**Pseudomonas putida Ornithine carbamoyltransferase, catabolic (arcB)**

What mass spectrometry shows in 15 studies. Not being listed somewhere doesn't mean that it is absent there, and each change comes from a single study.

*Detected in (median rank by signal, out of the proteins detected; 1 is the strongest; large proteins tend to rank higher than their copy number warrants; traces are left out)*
cultured cells  rank 27 of 2000 (15 studies, middle half 20 to 84)

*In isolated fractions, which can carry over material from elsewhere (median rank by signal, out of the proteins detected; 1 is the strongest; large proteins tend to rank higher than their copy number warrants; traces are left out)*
cultured cells, culture medium  rank 54 of 470 (1 study)

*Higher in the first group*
fleQ deletion vs parent strain — engineered Pseudomonas putida KT2440 strain 2162 cells — 1.5x (n=4)
acetate vs glucose as carbon source — Pseudomonas putida KT2440 wild-type strain cultures — 2.1x (n=3)
glucose with acetate vs glucose alone — Pseudomonas putida KT2440 wild-type strain cultures — 2.1x (n=3)
evolved strain LSM1 vs parental strain JE3692, both in glucose minimal medium — cells of engineered Pseudomonas putida KT2440 strains — 4.2x (n=4)
24 h vs 8 h in deepwell plates — Pseudomonas putida KT2440 engineered strain 2595 — 1.5x (n=3)
48 h vs 8 h in deepwell plates — Pseudomonas putida KT2440 engineered strain 2595 — 1.5x (n=3)
24 h vs 8 h in tubes — Pseudomonas putida KT2440 engineered strain 2595 — 1.5x (n=3)
48 h vs 8 h in tubes — Pseudomonas putida KT2440 engineered strain 2595 — 1.8x (n=3)
CRISPRi of PP_0812, PP_0815 vs control strain — Pseudomonas putida KT2440 isoprenol-producing CRISPRi strains — 1.5x (n=3)
CRISPRi of PP_0812, PP_1769 vs control strain — Pseudomonas putida KT2440 isoprenol-producing CRISPRi strains — 1.5x (n=3)
CRISPRi of PP_0812, PP_4189 vs control strain — Pseudomonas putida KT2440 isoprenol-producing CRISPRi strains — 1.8x (n=3)
CRISPRi of PP_0813, PP_0814, PP_1769 vs control strain — Pseudomonas putida KT2440 isoprenol-producing CRISPRi strains — 2.1x (n=3)
CRISPRi of PP_0813, PP_0815, PP_1317 vs control strain — Pseudomonas putida KT2440 isoprenol-producing CRISPRi strains — 1.5x (n=3)
CRISPRi PP_0813+PP_0814+PP_0815 vs control strain — Pseudomonas putida KT2440 CRISPRi strains engineered for isoprenol production — 1.6x (n=3)

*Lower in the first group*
p-coumarate added to D-alanine and L-malate vs D-alanine and L-malate alone — engineered Pseudomonas putida KT2440 strain grown in M9 minimal medium — 1.6x (n=3)
isoprenol vs no isoprenol — Pseudomonas putida KT2440 strain HGL0496 cultured in M9 glucose medium — 3.2x (n=3)
isoprenol vs no isoprenol — Pseudomonas putida KT2440 strain HGL0500 cultured in M9 glucose medium — 3.5x (n=3)
isoprenol vs no isoprenol — Pseudomonas putida KT2440 strain HGL0638 cultured in M9 glucose medium — 5.9x (n=3)
isoprenol vs no isoprenol — Pseudomonas putida KT2440 strain HGL0640 cultured in M9 glucose medium — 2.6x (n=3)
CRISPRi PP_0368+PP_0751+PP_4189 vs control strain — Pseudomonas putida KT2440 CRISPRi strains engineered for isoprenol production — 1.8x (n=3)
CRISPRi PP_0368+PP_0812+PP_4189 vs control strain — Pseudomonas putida KT2440 CRISPRi strains engineered for isoprenol production — 1.6x (n=3)
CRISPRi PP_0812+PP_2136 vs control strain — Pseudomonas putida KT2440 CRISPRi strains engineered for isoprenol production — 1.7x (n=3)
gacA E197K and fabB L77P double mutant vs parental strain, both grown in 100 mM acetate — genome-reduced Pseudomonas putida KT2440 SEM1.4 cells grown on acetate minimal medium — 2.1x (n=4)